SDR4 Short-chain dehydrogenase reductase 4, Arabidopsis thaliana

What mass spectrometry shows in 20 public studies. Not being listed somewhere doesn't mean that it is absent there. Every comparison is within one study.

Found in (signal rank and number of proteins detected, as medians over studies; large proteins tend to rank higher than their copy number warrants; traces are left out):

root	#500 of 4800 (7 studies, 370 to 2100)
whole plant	#1300 of 4300 (2 studies, 770 to 1800)
seedling	#1600 of 4000 (7 studies, 1200 to 2400)

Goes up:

jasmonic acid vs control medium, in chromatin-enriched fraction of 5-day-old etiolated Arabidopsis thaliana al6 mutant seedling shoots: quantified only in al6 JA (n=3)
pNHP1 line vs wild type, in leaves of 28-day-old Arabidopsis thaliana plants: 2.6× (n=3)
pNHP2 line vs wild type, in leaves of 28-day-old Arabidopsis thaliana plants: 2.4× (n=3)
150 mM NaCl for 2 days vs untreated, in Col-0, in seedlings of Arabidopsis thaliana Col-0: 3× (n=3)
var1-1 mutant vs wild type, under cold stress at 12 °C, in whole Arabidopsis thaliana plants: 2.5× (n=3)
nitrogen starvation vs control with nitrogen, in Arabidopsis thaliana Col-0 plants: 2.4× (n=4)
nitrogen starvation vs control with nitrogen, in atg5 knockout, in Arabidopsis thaliana plants: 2× (n=4)
nitrogen starvation vs control with nitrogen, in atg7 knockout, in Arabidopsis thaliana plants: 1.8× (n=4)

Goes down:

snap33-1 mutant vs wild type, in 12-day-old Arabidopsis thaliana seedlings: 1.8× (n=3)